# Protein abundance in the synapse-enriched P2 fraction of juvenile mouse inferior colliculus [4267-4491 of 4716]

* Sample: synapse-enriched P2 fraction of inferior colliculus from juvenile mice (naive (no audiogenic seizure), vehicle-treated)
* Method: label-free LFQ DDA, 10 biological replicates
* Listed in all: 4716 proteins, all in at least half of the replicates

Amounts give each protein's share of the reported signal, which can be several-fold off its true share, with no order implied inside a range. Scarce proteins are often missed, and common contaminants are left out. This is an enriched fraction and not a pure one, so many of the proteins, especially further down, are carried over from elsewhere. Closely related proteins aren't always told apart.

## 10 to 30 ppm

| gene | description | annotated in |
| --- | --- | --- |
| Abhd14b | Putative protein-lysine deacylase ABHD14B | cytoplasm and nucleus |
| Ace | Angiotensin-converting enzyme | cell membrane and cytoplasm |
| Adgrl2 | Adhesion G protein-coupled receptor L2 | postsynaptic cell membrane |
| Agbl4 | Cytosolic carboxypeptidase 6 | cytoplasm and cytosol |
| Als2 | Alsin |  |
| Anapc7 | Anaphase-promoting complex subunit 7 | cytoplasm and cytoskeleton |
| Angel2 | Protein angel homolog 2 |  |
| Ankle2 | Ankyrin repeat and LEM domain-containing protein 2 | endoplasmic reticulum |
| Anln | Anillin | nucleus and cytoplasm |
| Bin2 | Bridging integrator 2 | cytoplasm and cell projection |
| Bloc1s1 | Biogenesis of lysosome-related organelles complex 1 subunit 1 | mitochondrion and cytoplasm |
| C2cd2 | C2 domain-containing protein 2 | membrane |
| Cacng4 | Voltage-dependent calcium channel gamma-4 subunit | cell membrane |
| Cbr3 | Carbonyl reductase [NADPH] 3 | cytoplasm |
| Ccdc28a | Coiled-coil domain containing 28A |  |
| Cdc37l1 | Hsp90 co-chaperone Cdc37-like 1 | cytoplasm |
| Cdc5l | Cell division cycle 5-like protein | nucleus and cytoplasm |
| Cdh4 | Cadherin-4 | cell membrane |
| Cdh7 | Cadherin-7 | cell membrane |
| Cdkn2aip | CDKN2A-interacting protein | nucleus and nucleoplasm |
| Cntn5 | Contactin-5 | cell membrane |
| Coq5 | 2-methoxy-6-polyprenyl-1,4-benzoquinol methylase, mitochondrial | mitochondrion |
| Cul4a | Cullin-4A |  |
| Dab1 | Disabled homolog 1 | cytoplasm |
| Dis3l2 | DIS3-like exonuclease 2 | cytoplasm and p-body |
| Dnaja4 | DnaJ homolog subfamily A member 4 | membrane |
| Dpp7 | Dipeptidyl peptidase 2 | lysosome and cytoplasmic vesicle |
| Ebp | 3-beta-hydroxysteroid-Delta(8),Delta(7)-isomerase | endoplasmic reticulum and nucleus |
| Efl1 | Elongation factor-like GTPase 1 |  |
| Ephb3 | Ephrin type-B receptor 3 | cell membrane and cell projection |
| Fastkd2 | FAST kinase domain-containing protein 2, mitochondrial | mitochondrion |
| Fgfr1op2 | FGFR1 oncogene partner 2 homolog | cytoplasm |
| Fuca1 | Tissue alpha-L-fucosidase | lysosome |
| Gbe1 | 1,4-alpha-glucan-branching enzyme |  |
| Gdpgp1 | GDP-D-glucose phosphorylase 1 | cytoplasm |
| Ghdc | GH3 domain-containing protein | endoplasmic reticulum and nucleus |
| Golga5 | Golgin subfamily A member 5 | Golgi |
| Golga7 | Golgin subfamily A member 7 | Golgi |
| Gpr162 | Probable G-protein coupled receptor 162 | cell membrane |
| Grid2 | Glutamate receptor ionotropic, delta-2 | postsynaptic cell membrane |
| Grip2 | Glutamate receptor interacting protein 2 |  |
| Gucy1a1 | Guanylate cyclase soluble subunit alpha-1 | cytoplasm |
| Gys1 | Glycogen [starch] synthase, muscle |  |
| Hapln2 | Hyaluronan and proteoglycan link protein 2 | secreted and extracellular space |
| Hmbs | Porphobilinogen deaminase | cytoplasm and cytosol |
| Hspa14 | Heat shock 70 kDa protein 14 | cytoplasm and cytosol |
| Jmy | Junction-mediating and -regulatory protein | nucleus and cytoplasmic vesicle |
| Kbtbd3 | Kelch repeat and BTB domain-containing protein 3 |  |
| Keap1 | Kelch-like ECH-associated protein 1 | cytoplasm and nucleus |
| Kyat1 | Kynurenine--oxoglutarate transaminase 1 | cytoplasm and cytosol |
| Lbhd2 | LBH domain containing 2 |  |
| Limd2 | LIM domain-containing protein 2 | cytoplasm and nucleus |
| Lmnb2 | Lamin-B2 | nucleus |
| Lrp1b | Low-density lipoprotein receptor-related protein 1B | membrane |
| Lrrtm1 | Leucine-rich repeat transmembrane neuronal protein 1 | cell membrane and postsynaptic cell membrane |
| Lysmd2 | LysM and putative peptidoglycan-binding domain-containing protein 2 |  |
| Maged2 | Melanoma-associated antigen D1 |  |
| Mcur1 | Mitochondrial calcium uniporter regulator 1 | mitochondrion |
| Memo1 | Protein MEMO1 |  |
| Mospd2 | Motile sperm domain-containing protein 2 | endoplasmic reticulum |
| Mrpl20 | Large ribosomal subunit protein bL20m | mitochondrion |
| Mrpl58 | Large ribosomal subunit protein mL62 | mitochondrion |
| Mtmr10 | Myotubularin-related protein 10 |  |
| Myh4 | Myosin-4 | cytoplasm and myofibril |
| Myorg | Myogenesis-regulating glycosidase | nucleus and endoplasmic reticulum |
| Nemf | Ribosome quality control complex subunit NEMF | cytoplasm and cytosol |
| Nop58 | Nucleolar protein 58 | nucleus and nucleolus |
| Nt5c3b | 7-methylguanosine phosphate-specific 5'-nucleotidase | cytoplasm |
| Nudt16 | U8 snoRNA-decapping enzyme | nucleus and nucleolus |
| P2rx7 | P2X purinoceptor 7 | cell membrane |
| Palm3 | Paralemmin-3 | cytoplasm and cell membrane |
| Pde12 | 2',5'-phosphodiesterase 12 | mitochondrion |
| Plekha1 | Pleckstrin homology domain-containing family A member 1 | cytoplasm and cell membrane |
| Plxna2 | Plexin-A2 | cell membrane |
| Pmm2 | Phosphomannomutase 2 | cytoplasm |
| Ppfia1 | Ppfia1 protein |  |
| Ppip5k1 | Inositol hexakisphosphate and diphosphoinositol-pentakisphosphate kinase 1 | cytoplasm and cytosol |
| Ppip5k2 | Inositol hexakisphosphate and diphosphoinositol-pentakisphosphate kinase 2 | cytoplasm and cytosol |
| Ppp1r13b | Apoptosis-stimulating of p53 protein 1 | cytoplasm and nucleus |
| Ppp1r3f | Protein phosphatase 1 regulatory subunit 3F | membrane |
| Prrc1 | Protein PRRC1 | Golgi and cytoplasm |
| Ptpn1 | Tyrosine-protein phosphatase non-receptor type 1 | endoplasmic reticulum |
| Rb1cc1 | RB1-inducible coiled-coil protein 1 | nucleus and cytoplasm |
| Rbm27 | RNA-binding protein 27 | cytoplasm and nucleus |
| Rcan2 | Calcipressin-2 |  |
| Ripor1 | Rho family-interacting cell polarization regulator 1 | cytoplasm and Golgi |
| Rps6ka2 | Ribosomal protein S6 kinase alpha-2 | nucleus and cytoplasm |
| Rtl8b | CAAX box 1 homolog A (Human) |  |
| Sars2 | Serine--tRNA ligase, mitochondrial | mitochondrion |
| Sart3 | Spliceosome associated factor 3, U4/U6 recycling protein | nucleus and nucleoplasm |
| Secisbp2l | Selenocysteine insertion sequence-binding protein 2-like |  |
| Sipa1l2 | Signal-induced proliferation-associated 1-like protein 2 |  |
| Sirt3 | NAD-dependent protein deacetylase sirtuin-3 | mitochondrion and cytoplasm |
| Slc38a9 | Neutral amino acid transporter 9 | lysosome and late endosome membrane |
| Slitrk1 | SLIT and NTRK-like protein 1 | membrane and secreted |
| Smndc1 | Survival of motor neuron-related-splicing factor 30 | nucleus and cajal body |
| Snx9 | Sorting nexin-9 | cytoplasmic vesicle membrane and cell membrane |
| Spred3 | Sprouty-related, EVH1 domain-containing protein 3 | cell membrane |
| Sqle | Squalene monooxygenase | microsome membrane and endoplasmic reticulum |
| Stambp | STAM-binding protein | nucleus and membrane |
| Tax1bp3 | Tax1-binding protein 3 | cytoplasm and nucleus |
| Tenm3 | Teneurin-3 | cell membrane and cell projection |
| Thrap3 | Thyroid hormone receptor-associated protein 3 | nucleus and nucleoplasm |
| Thtpa | Thiamine-triphosphatase | cytoplasm |
| Tmem130 | Transmembrane protein 130 | Golgi |
| Tmtc3 | Protein O-mannosyl-transferase TMTC3 | membrane and endoplasmic reticulum |
| Tnrc6b | Trinucleotide repeat-containing gene 6B protein | cytoplasm and p-body |
| Tor1b | Torsin-1B | endoplasmic reticulum and nucleus |
| Tra2b | Transformer-2 protein homolog beta | nucleus |
| Ttc39b | Tetratricopeptide repeat protein 39B |  |
| Ttc9b | Tetratricopeptide repeat protein 9B |  |
| Txlng | Gamma-taxilin | nucleus and cytoplasm |
| Ubtf | Nucleolar transcription factor 1 | nucleus and nucleolus |
| Unc13c | Protein unc-13 homolog C | cytoplasm and membrane |
| Urm1 | Ubiquitin-related modifier 1 | cytoplasm |
| Usp39 | Ubiquitin carboxyl-terminal hydrolase 39 | nucleus |
| Vangl2 | Vang-like protein 2 | cell membrane |
| Vstm2l | V-set and transmembrane domain-containing protein 2-like protein |  |
| Wbp11 | WW domain-binding protein 11 | nucleus and cytoplasm |
| Wdr59 | GATOR2 complex protein WDR59 | lysosome |
| Wnk3 | Serine/threonine-protein kinase WNK3 | cytoplasm |
| Xkr4 | XK-related protein 4 | cell membrane |
| Xrn2 | 5'-3' exoribonuclease 2 | nucleus and nucleolus |
| Znf326 | DBIRD complex subunit ZNF326 | nucleus |
| Znf598 | E3 ubiquitin-protein ligase ZNF598 | cytoplasm and cytosol |

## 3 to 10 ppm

| gene name | protein | annotated in |
| --- | --- | --- |
| Antxr1 | Anthrax toxin receptor 1 | cell membrane and cell projection |
| Ap1s1 | AP-1 complex subunit sigma-1A | Golgi and cytoplasmic vesicle membrane |
| Arhgap12 | Rho GTPase-activating protein 12 |  |
| Arl6ip4 | ADP-ribosylation factor-like protein 6-interacting protein 4 | nucleus and nucleolus |
| Atxn7l3b | Ataxin-7-like protein 3B | cytoplasm |
| Baalc | Brain and acute leukemia cytoplasmic protein | cytoplasm and synapse |
| Bax | Apoptosis regulator BAX | mitochondrion and cytoplasm |
| Ca4 | Carbonic anhydrase 4 | cell membrane |
| Camlg | Guided entry of tail-anchored proteins factor CAMLG | endoplasmic reticulum |
| Cc2d1b | Coiled-coil and C2 domain-containing protein 1B | nucleus |
| Ccm2 | Cerebral cavernous malformations protein 2 homolog | cytoplasm |
| Cd2ap | CD2-associated protein | cytoplasm and cytoskeleton |
| Chkb | Choline/ethanolamine kinase |  |
| Chrm3 | Muscarinic acetylcholine receptor M3 | cell membrane and postsynaptic cell membrane |
| Ciao1 | Probable cytosolic iron-sulfur protein assembly protein CIAO1 | cytoplasm |
| Cog5 | Conserved oligomeric Golgi complex subunit 5 | cytoplasm and cytosol |
| Cpeb4 | Cytoplasmic polyadenylation element-binding protein 4 | cytoplasm and cell projection |
| Cpne7 | Copine-7 | cytoplasm and nucleus |
| Ctbp2 | C-terminal-binding protein 2 | nucleus and synapse |
| Custos | Protein CUSTOS | nucleus |
| Cx3cl1 | Fractalkine | cell membrane and secreted |
| Ddx42 | ATP-dependent RNA helicase DDX42 | cytoplasm and nucleus |
| Dglucy | D-glutamate cyclase, mitochondrial | mitochondrion |
| Dus3l | tRNA-dihydrouridine(47) synthase [NAD(P)(+)]-like |  |
| Dusp15 | Dual specificity protein phosphatase 15 | cell membrane |
| Eif4enif1 | Eukaryotic translation initiation factor 4E transporter | cytoplasm and nucleus |
| Entpd1 | Ectonucleoside triphosphate diphosphohydrolase 1 | membrane and caveola |
| F8a1 | 40-kDa huntingtin-associated protein | cytoplasm and nucleus |
| Fbll1 | RNA 2'-O-methyltransferase FBLL1 | nucleus and nucleolus |
| Fgfr3 | Fibroblast growth factor receptor 3 | cell membrane and cytoplasmic vesicle |
| Gab1 | GRB2-associated-binding protein 1 |  |
| Gemin5 | Gem-associated protein 5 | nucleus and nucleoplasm |
| Gfod1 | Glucose-fructose oxidoreductase domain-containing protein 1 | secreted |
| Gpx7 | Glutathione peroxidase 7 | secreted |
| Herc4 | Probable E3 ubiquitin-protein ligase HERC4 | cytoplasm and cytosol |
| Hexim1 | Protein HEXIM1 | nucleus and cytoplasm |
| Hpx | Hemopexin | secreted |
| Iah1 | Isoamyl acetate-hydrolyzing esterase 1 homolog |  |
| Il1rapl1 | Interleukin-1 receptor accessory protein-like 1 | cell membrane and cytoplasm |
| Kbtbd2 | Kelch repeat and BTB domain-containing protein 2 |  |
| Kcnh2 | Voltage-gated inwardly rectifying potassium channel KCNH2 | cell membrane |
| Kcnip1 | A-type potassium channel modulatory protein KCNIP1 | cell membrane and cytoplasm |
| Kng1 | Kininogen-1 | secreted and extracellular space |
| Larp4 | La-related protein 4 | cytoplasm and stress granule |
| Lmln | Leishmanolysin-like peptidase | cytoplasm and lipid droplet |
| Lrrc8c | Volume-regulated anion channel subunit LRRC8C | cell membrane and endoplasmic reticulum |
| Lyn | Tyrosine-protein kinase Lyn | cell membrane and nucleus |
| Man2b1 | Lysosomal alpha-mannosidase | lysosome |
| Mapk13 | Mitogen-activated protein kinase 13 |  |
| Mapk8ip1 | C-Jun-amino-terminal kinase-interacting protein 1 | cytoplasm and perinuclear region |
| Mertk | Tyrosine-protein kinase Mer | cell membrane |
| Mib1 | E3 ubiquitin-protein ligase MIB1 | cytoplasm and cytoskeleton |
| Mlf2 | Myeloid leukemia factor 2 | cytoplasm and nucleus |
| Ngly1 | Peptide-N(4)-(N-acetyl-beta-glucosaminyl)asparagine amidase | cytoplasm |
| Nhsl1 | NHS-like protein 1 |  |
| Numa1 | Nuclear mitotic apparatus protein 1 | nucleus and nucleoplasm |
| Nup155 | Nuclear pore complex protein Nup155 | nucleus and nuclear pore complex |
| Osbpl11 | Oxysterol-binding protein-related protein 11 | late endosome membrane and Golgi |
| Otud7b | OTU domain-containing protein 7B | cytoplasm and nucleus |
| Pdcd4 | Programmed cell death protein 4 | nucleus and cytoplasm |
| Plekhm2 | Pleckstrin homology domain-containing family M member 2 | cytoplasm and lysosome |
| Plin3 | Perilipin-3 | lipid droplet and endosome membrane |
| Pnn | Pinin | nucleus and cell junction |
| Ppp1r16a | Protein phosphatase 1 regulatory subunit 16A | cell membrane |
| Ppp1r16b | Protein phosphatase 1 regulatory inhibitor subunit 16B | cell membrane and nucleus |
| Psme3 | Proteasome activator complex subunit 3 | nucleus and cytoplasm |
| QNG1 | Queuosine 5'-phosphate N-glycosylase/hydrolase |  |
| Rbm26 | RNA-binding protein 26 |  |
| Rcbtb1 | RCC1 and BTB domain-containing protein 1 | nucleus |
| Reep3 | Receptor expression-enhancing protein 3 | endoplasmic reticulum |
| Rem2 | GTP-binding protein REM 2 | cell membrane |
| Rims4 | Regulating synaptic membrane exocytosis protein 4 | synapse |
| Rnf123 | E3 ubiquitin-protein ligase RNF123 | cytoplasm |
| Rspry1 | RING finger and SPRY domain-containing protein 1 | secreted |
| S100a4 | Protein S100-A4 | secreted and nucleus |
| Safb/Safb2 | Scaffold attachment factor B1 | nucleus |
| Saraf | Store-operated calcium entry-associated regulatory factor | endoplasmic reticulum |
| Shtn1 | Shootin-1 | perikaryon and cell projection |
| Slc2a13 | Proton myo-inositol cotransporter | cell membrane |
| Slc6a2 | Sodium-dependent noradrenaline transporter | cell membrane and cell projection |
| Soat1 | Sterol O-acyltransferase 1 | endoplasmic reticulum |
| Spin1 | Spindlin-1 | nucleus and cytoplasm |
| Srsf6 | Serine/arginine-rich splicing factor 6 | nucleus |
| Steap3 | Metalloreductase STEAP3 | endosome membrane |
| Stk11 | Serine/threonine-protein kinase STK11 | nucleus and cytoplasm |
| Syt17 | Synaptotagmin-17 | membrane |
| Tbc1d23 | TBC1 domain family member 23 | Golgi and cytoplasmic vesicle |
| Tbrg4 | FAST kinase domain-containing protein 4 | mitochondrion |
| Tmeff2 | Tomoregulin-2 | membrane |
| Tmem59 | Transmembrane protein 59 | late endosome membrane and lysosome |
| Tmod1 | Tropomodulin-1 | cytoplasm and cytoskeleton |
| Tpr | Nucleoprotein TPR | nucleus and nuclear pore complex |
| Trmt112 | Multifunctional methyltransferase subunit TRM112-like protein | nucleus and nucleoplasm |
| Tspan9 | Tetraspanin-9 | membrane |
| Ube2f | NEDD8-conjugating enzyme UBE2F |  |
| Ubr1 | E3 ubiquitin-protein ligase UBR1 | cytoplasm and cytosol |
| Uqcr11 | Cytochrome b-c1 complex subunit 10 | mitochondrion |
| Usp33 | Ubiquitin carboxyl-terminal hydrolase 33 | cytoplasm and perinuclear region |
| Xpo5 | Exportin-5 | nucleus and cytoplasm |
| Zbtb8os | Protein archease |  |